Mrps21 Small ribosomal subunit protein bS21m, Mus musculus

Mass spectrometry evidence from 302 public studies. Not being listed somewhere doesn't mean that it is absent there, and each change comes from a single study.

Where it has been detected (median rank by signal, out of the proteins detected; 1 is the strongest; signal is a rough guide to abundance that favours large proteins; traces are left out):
• lung adenocarcinoma cells	rank 430 of 5500 (1 study)
• intestinal crypts	rank 480 of 4100 (1 study)
• pancreatic cancer cells	rank 760 of 7100 (1 study)
• hepatoma cells	rank 1100 of 8600 (1 study)
• Hepa 1-6 cells	rank 1200 of 6100 (2 studies, 500 to 1900)
• intestinal epithelial cells	rank 1400 of 7300 (1 study)
• adipose tissue	rank 1400 of 6500 (1 study)
• colon	rank 1800 of 8800 (3 studies, 1300 to 3800)
• brown adipose tissue	rank 1500 of 5300 (7 studies, 670 to 3700)
• hematopoietic progenitor cells	rank 1700 of 6600 (1 study)
• mini-oocytes	rank 1600 of 6000 (1 study)
• C2C12 myotubes	rank 1600 of 5300 (2 studies, 440 to 2800)
• dentate gyrus	rank 1500 of 4700 (1 study)
• spinal cord macrophages	rank 2100 of 8400 (1 study)
• tibialis anterior muscle	rank 1300 of 3000 (1 study)
• small cell lung cancer cells	rank 1800 of 5700 (1 study)
• J774A.1 cells	rank 1900 of 5900 (1 study)
• cardiomyocytes	rank 1600 of 3900 (2 studies, 1200 to 1900)
• Neuro-2a cells	rank 1900 of 5200 (4 studies, 1200 to 2800)
• left ventricle	rank 1800 of 4700 (6 studies, 1100 to 2400)
• glomerulus	rank 2300 of 7400 (2 studies, 1600 to 3100)
• kidney tubules	rank 2100 of 6100 (2 studies, 2000 to 2300)
• RAW264.7 cells	rank 2100 of 5300 (3 studies, 1600 to 3000)
• right ventricle	rank 2000 of 4800 (4 studies, 1300 to 2300)
• heart left ventricle	rank 1900 of 4200 (3 studies, 1300 to 2000)
• GT1-7 cells	rank 1900 of 4200 (1 study)
• Hoxb8 progenitor cells	rank 2000 of 4800 (1 study)
• splenic red pulp macrophages	rank 2400 of 6400 (1 study)
• hepatocytes	rank 2400 of 6600 (3 studies, 920 to 5000)
• immortalized bone marrow-derived macrophages	rank 1800 of 3500 (3 studies, 1700 to 1800)
• activated CD4+ T cells	rank 2100 of 4800 (1 study)
• cardiac outflow tract	rank 2400 of 6200 (1 study)
• skeletal muscle	rank 2500 of 6500 (3 studies, 1700 to 4100)
• fetal liver HSPCs	rank 1900 of 3800 (1 study)
• bone marrow-derived dendritic cells	rank 1600 of 2600 (1 study)
• induced regulatory T cells	rank 1900 of 3800 (1 study)
• BMA3.1A7 cells	rank 2400 of 5500 (1 study)
• muscle stem cells	rank 2500 of 5900 (2 studies, 2400 to 2600)
• heart infarct border zone	rank 1800 of 2900 (1 study)
• neuroblastoma tumor	rank 3000 of 8200 (2 studies, 1900 to 4000)
• liver	rank 2500 of 5700 (47 studies, middle half 1900 to 3100)
• primary neurons	rank 3200 of 9200 (1 study)
• heart	rank 2200 of 4300 (18 studies, middle half 1500 to 2500)
• primary hepatocytes	rank 2300 of 4900 (2 studies, 1600 to 3100)
• astrocytes	rank 2800 of 6800 (2 studies, 2200 to 3300)
• cancer-associated fibroblasts	rank 2500 of 5500 (1 study)
• bone marrow-derived dendritic cells (Mus musculus with Murine coronavirus)	rank 1700 of 2600 (1 study)
• BV-2 cells	rank 2700 of 6200 (3 studies, 2400 to 4000)
• primary myoblasts	rank 2400 of 5000 (2 studies, 2400 to 2500)
• Pfa1 cells	rank 2200 of 4100 (1 study)
• soleus muscle	rank 2400 of 4900 (4 studies, 2000 to 3000)
• C2C12 cells	rank 2700 of 6100 (2 studies, 2600 to 2800)
• small intestine epithelium	rank 2400 of 4900 (1 study)
• colon epithelium (Mus musculus with Citrobacter rodentium)	rank 2800 of 6300 (1 study)
• NIH-3T3 cells	rank 2900 of 6800 (1 study)
• colon epithelial cells	rank 2800 of 6200 (2 studies, 2300 to 3300)
• Y1 cells	rank 2100 of 3400 (1 study)
• CD8+ T cells	rank 2900 of 6700 (10 studies, middle half 2300 to 3600)
• kidney	rank 2800 of 5900 (15 studies, middle half 2500 to 3500)
• small intestine	rank 3000 of 6900 (1 study)
• mIMCD-3 cells	rank 2600 of 5100 (2 studies, 2500 to 2700)
• osteoclasts	rank 2200 of 3500 (1 study)
• embryonic stem cells	rank 2700 of 5100 (16 studies, middle half 2400 to 3000)
• left atrium	rank 2700 of 5300 (2 studies, 2300 to 3200)
• pancreas	rank 3300 of 7400 (2 studies, 1700 to 4800)
• MEF cells	rank 2700 of 5100 (1 study)
• embryonic fibroblasts	rank 3100 of 6400 (13 studies, middle half 2600 to 3400)
• IMG microglial cells	rank 3400 of 7700 (2 studies, 2600 to 4200)
• CD4+ T cells	rank 3300 of 7100 (5 studies, 2400 to 4700)
• subcutaneous adipose tissue	rank 3600 of 8700 (1 study)
• tenocytes	rank 3100 of 6200 (1 study)
• peritoneal macrophages	rank 3200 of 6800 (1 study)
• dorsal root ganglion	rank 3700 of 8800 (2 studies, 3400 to 4000)
• bone marrow-derived macrophages	rank 3100 of 6200 (3 studies, 2500 to 5400)
• naive CD4+ T cells	rank 2600 of 4200 (2 studies, 2500 to 2600)
• intestinal organoids	rank 2900 of 5300 (2 studies, 2900 to 3000)
• visceral adipose tissue	rank 3200 of 6400 (2 studies, 2800 to 3700)
• neural stem cells	rank 3300 of 6500 (2 studies, 2600 to 4000)
• thymus	rank 3600 of 7900 (2 studies, 3200 to 4000)
• intestine	rank 3700 of 8000 (1 study)
• proximal colon	rank 3200 of 5900 (1 study)
• embryo	rank 3100 of 5700 (1 study)
• right atrium	rank 3100 of 5500 (2 studies, 2500 to 3700)
• pluripotent stem cells	rank 3500 of 7000 (1 study)
• distal colon	rank 3300 of 6000 (1 study)
• cortical neurons	rank 3300 of 5800 (4 studies, 2200 to 4700)
• brain endothelial cells	rank 3200 of 5500 (1 study)
• anterior presomitic mesoderm	rank 3800 of 7500 (1 study)
• stomach	rank 3900 of 7700 (3 studies, 2500 to 5400)
• LM3 cells	rank 3400 of 5800 (1 study)
• somites	rank 3900 of 7500 (1 study)
• diaphragm	rank 3500 of 6100 (1 study)
• γδT17 cells	rank 3500 of 6100 (1 study)
• ileum	rank 3500 of 6100 (1 study)
• gonadal white adipocytes	rank 4000 of 7600 (1 study)
• large intestine	rank 3900 of 7300 (1 study)
• preCFU-E bone marrow progenitors	rank 3000 of 4400 (1 study)
• macrophages	rank 3400 of 5500 (2 studies, 3300 to 3500)
• MIN6 cells	rank 4200 of 8300 (1 study)
• fibroblasts	rank 3700 of 6400 (2 studies, 3200 to 4200)
• head	rank 3500 of 5800 (1 study)
• gastrocnemius muscle	rank 3200 of 4700 (2 studies, 2800 to 3600)
• cerebellum	rank 3900 of 6900 (3 studies, 3800 to 4300)
• cytotoxic T cells	rank 3700 of 6300 (4 studies, 3600 to 4600)
• spermatogonia	rank 4000 of 7300 (1 study)
• hippocampus	rank 3800 of 6600 (9 studies, middle half 3400 to 4300)
• hippocampal neurons	rank 4100 of 7300 (2 studies, 3700 to 4400)
• microglia	rank 4100 of 7400 (3 studies, 2700 to 6200)
• immortalized macrophages	rank 3400 of 4900 (1 study)
• retina	rank 3500 of 5300 (4 studies, 2300 to 5000)
• blood progenitor cells	rank 4400 of 8300 (1 study)
• mast cells	rank 4000 of 6600 (1 study)
• posterior presomitic mesoderm	rank 4200 of 7400 (1 study)
• iKras PDAC cells	rank 3600 of 5100 (1 study)
• gastruloids	rank 3700 of 5500 (1 study)
• brain	rank 4300 of 7500 (12 studies, middle half 3700 to 5100)
• pancreatic islets	rank 4600 of 8500 (2 studies, 3900 to 5300)
• MutuDC cells	rank 3600 of 5200 (1 study)
• round spermatids	rank 4300 of 7000 (1 study)
• hypothalamus	rank 4300 of 7100 (3 studies, 2700 to 4400)
• lymph node T cells	rank 4400 of 7000 (1 study)
• Th2 cells	rank 4400 of 7100 (1 study)
• testis	rank 5000 of 8900 (2 studies)
• paw skin	rank 4400 of 6900 (2 studies)
• striatum	rank 4600 of 7700 (2 studies, 4400 to 4900)
• activated B cells	rank 4700 of 7800 (2 studies)
• spleen	rank 4900 of 8200 (4 studies, 2000 to 5400)
• subcutaneous white adipose tissue	rank 4500 of 6900 (2 studies, 3800 to 5200)
• gonadal adipose tissue	rank 4400 of 6400 (1 study)
• cerebral cortex	rank 4600 of 7000 (3 studies, 3600 to 5100)
• B16-F10 cells	rank 4700 of 7400 (1 study)
• spermatocytes	rank 4600 of 7000 (1 study)
• spinal cord stem cell cultures	rank 4900 of 7700 (1 study)
• lung	rank 5200 of 8400 (3 studies, 4400 to 5700)

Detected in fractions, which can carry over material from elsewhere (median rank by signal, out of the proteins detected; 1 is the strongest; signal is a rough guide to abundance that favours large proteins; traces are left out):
• hepatic stellate cells, cytosol	rank 180 of 3100 (1 study)
• brown adipocytes, mitochondria	rank 710 of 3200 (1 study)
• stem cells, chromatin	rank 900 of 4300 (1 study)
• brown adipose tissue, mitochondria	rank 1000 of 4300 (1 study)
• small intestinal epithelial cells, membranes	rank 1400 of 6400 (1 study)
• gonadal white adipocytes, culture medium	rank 1600 of 6900 (1 study)
• mesothelial cells, membranes	rank 1700 of 6000 (1 study)
• brain microvessels, microvascular fragments	rank 2200 of 9100 (1 study)

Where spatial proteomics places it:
• mitochondrion	E14TG2a cells

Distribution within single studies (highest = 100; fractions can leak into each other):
• left ventricle 100, right ventricle 63, left atrium 30, right atrium 20
• kidney 100, lung 35, thymus 19, spleen 19
• BV-2 cells 100, microglia 11, cultured microglia 4
• dorsal root ganglion 100, dorsal spinal cord 91, paw skin 59, sciatic nerve 40
• fractions of 4T1 cells: motile vesicles 100, blebbisomes 55, 2800 g pellet 12, large extracellular vesicles 3

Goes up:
• activated vs naive [primary B cells from mouse lymph nodes]: 2.3x (n=3)
• anti-CD40 + IL-4 (40 h) vs naive [B cells purified from lymph nodes of adult C57BL/6 mice]: 1.8x (n=3)
• anti-IgM (40 h) vs naive [B cells purified from lymph nodes of adult C57BL/6 mice]: 1.8x (n=3)
• anti-IgM + anti-CD40 (40 h) vs naive [B cells purified from lymph nodes of adult C57BL/6 mice]: 1.9x (n=3)
• anti-IgM + anti-CD40 + IL-4 (40 h) vs naive [B cells purified from lymph nodes of adult C57BL/6 mice]: 1.8x (n=3)
• anti-IgM + IL-4 (40 h) vs naive [B cells purified from lymph nodes of adult C57BL/6 mice]: 1.8x (n=3)
• FOXO inhibitor vs none, both under mTOR inhibitor for 2 days [single pre-implantation mouse embryos]: 1.5x (n=5)
• CYLD-deficient vs wild-type, day 3 of reprogramming [mouse embryonic fibroblasts and early iPSC colonies during reprogramming with Yamanaka factors]: 1.6x (n=3)
• Lonp1 siRNA knockdown (48 h) vs non-targeting siRNA [immortalized mouse embryonic fibroblasts]: 1.6x (n=3)
• Mterf4 knockout vs control [Percoll-purified mitochondria from hearts of mice]: 2.7x (n=4)
• Lrpprc knockout vs control at 7 weeks of age [Percoll-purified mitochondria from hearts of mice]: 1.7x (n=4)
• cardiomyocyte Rhot1/2 knockout vs control, at 4 weeks of age [left ventricular heart tissue of mice with cardiomyocyte-selective Rhot1/2 deletion or controls]: 1.4x (n=6)
• 4 weeks vs 1 week of age [kidney of C57BL/6J mice]: 1.7x (n=10)
• DEN-induced tumor vs saline-treated liver [mitochondria isolated from liver of adult C3H/HeJ mice]: 1.7x (n=8)
• liver-specific Lonp1 knockout vs wild type [liver of mice]: 2.8x (n=3)
• 24 h 2D culture of primary hepatocytes vs whole liver [primary hepatocytes isolated from liver of adult male C57BL/6NTac mice and 2D-cultured vs liver of adult male C57BL/6NTac mice]: 2.5x (n=8)
• zygotene vs leptotene spermatocytes [sorted male germ cells from mouse testis]: 2.2x (n=3)
• cold (5 °C) vs thermoneutral (30 °C), 3 weeks [subcutaneous white adipose tissue of male C57BL/6J mice]: 3x (n=5)

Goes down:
• sorafenib vs DMSO [C2C12 mouse myotubes]: 2.2x (n=3)
• Usp30 knockout vs wild type, IL-2 maintained [in vitro activated cytotoxic T lymphocytes from mouse, maintained in IL-2]: 12x (n=4)
• Usp30 knockout vs wild type, both restimulated with anti-CD3 for 4.5 h [in vitro activated cytotoxic T lymphocytes from mouse, maintained in IL-2]: 9.2x (n=4)
• Usp30 knockout vs wild type, both restimulated with anti-CD3 for 4.5 h plus cycloheximide [in vitro activated cytotoxic T lymphocytes from mouse, maintained in IL-2]: 9.8x (n=4)
• Clpp knockout vs control, both with non-targeting siRNA [immortalized mouse embryonic fibroblasts]: quantified only in control (n=3)
• 48 h of epiblast-like cell induction vs untreated [mouse embryonic stem cells (E14TG2a) differentiated towards epiblast-like cells]: 1.7x (n=4)
• epiblast-like stem cells (72 h) vs 2iL ground state [mouse E14Tg2a embryonic stem cells]: 1.7x (n=3)
• 2iL to serum/LIF for 3 days vs 2iL [mouse E14Tg2a embryonic stem cells]: 1.6x (n=3)
• dTAG-V1 (24 h) vs DMSO [ZFP143-FKBP knock-in E14 mouse embryonic stem cells]: 1.8x (n=4)
• medium from Atg7 knockout adipocytes vs medium from wild type adipocytes, both on high-fat diet [medium conditioned for 24 h by gonadal white adipose tissue adipocytes from high-fat-diet-fed mice]: 1.5x (n=4)
• Ssbp1 knockout vs control [ultrapure mitochondria isolated from hearts of 17-week-old mice]: 2.7x (n=5)
• heterozygous Chchd10 mutant knock-in vs wild type [heart tissue of mice]: 1.4x (n=4)
• Polrmt knockout vs control [Percoll-purified mitochondria from hearts of mice]: quantified only in Polrmt control (n=9)
• LPS (24 h) vs untreated, in Kdm5b knockout cells [immortalized adult-derived mouse microglial (IMG) cells]: 1.6x (n=3)
• unilateral ureteral obstruction vs sham operation [kidney of adult mice]: 2.2x (n=5)
• IMT vs vehicle, both on a chow diet [liver tissue of adult male C57BL/6N mice on a chow diet]: 5.9x (n=3)
• IMT vs vehicle, both on a high-fat diet [liver tissue of adult male C57BL/6N mice on a high-fat diet]: 6.4x (n=3)
• IMT vs vehicle, both on a chow diet [ultrapure mitochondria isolated from liver of adult male C57BL/6N mice on a chow diet]: 5.6x (n=3)
• IMT vs vehicle, both on a high-fat diet [ultrapure mitochondria isolated from liver of adult male C57BL/6N mice on a high-fat diet]: 9.8x (n=3)
• high-fat diet vs regular chow diet, 6 months [liver of Ldlr-deficient mice]: 1.9x (n=6)
• hepatocyte-specific Atg7 knockout vs control [cytoplasmic fraction of livers from 3-month-old C57BL/6 mice]: 1.6x
• postnatal day 5 vs day 2 [oocytes isolated from mouse ovaries]: 1.9x (n=6)
• postnatal day 15 vs day 10 [oocytes isolated from mouse ovaries]: 2.7x (n=6)
• Pkp2 conditional knockout vs control [right ventricle of mice]: 1.4x (n=5)
• round spermatids vs late diplotene spermatocytes [sorted male germ cells from mouse testis]: 1.7x (n=3)

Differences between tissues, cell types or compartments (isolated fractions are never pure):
• MoVes vs small EVs [extracellular vesicles from mouse 4T1 breast cancer cells]: quantified only in MoVes (n=3)
• MoVes vs large EVs [extracellular vesicles from mouse 4T1 breast cancer cells]: 32x higher (n=3)
• kidney vs brain [Mus musculus]: 2x higher (n=2)
• left atrium vs left ventricle [heart tissue of mice]: 2.7x lower (n=3)
• lung vs kidney [Mus musculus]: 3.4x lower (n=3)
• right atrium vs right ventricle [heart tissue of mice]: 3.1x lower (n=3)